## PF3D7_1116600 (Dolichyl-diphosphooligosaccharide--protein glycotransferase), Plasmodium falciparum

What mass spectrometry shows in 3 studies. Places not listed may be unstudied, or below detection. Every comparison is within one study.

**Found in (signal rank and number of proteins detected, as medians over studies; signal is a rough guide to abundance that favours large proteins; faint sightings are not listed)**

stage V gametocytes [#940 of 2300 (1 study)]
gametocytes [#1700 of 4300 (1 study)]
cultured cells [#2200 of 3900 (2 studies, 2100 to 2400)]